== At1g27385 (Uncharacterized protein At1g27385), Arabidopsis thaliana ==

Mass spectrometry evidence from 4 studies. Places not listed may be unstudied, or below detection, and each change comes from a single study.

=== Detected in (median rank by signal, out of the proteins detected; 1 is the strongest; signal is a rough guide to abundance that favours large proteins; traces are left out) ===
- seedling	rank 3200 of 6300 (3 studies, 3000 to 3700)

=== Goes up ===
- nitrogen starvation vs control with nitrogen — Arabidopsis thaliana Col-0 plants — 2.1× (n=4)
- nitrogen starvation vs control with nitrogen, in atg8 nine-gene mutant — Arabidopsis thaliana plants — quantified only in atg8 N starvation (n=4)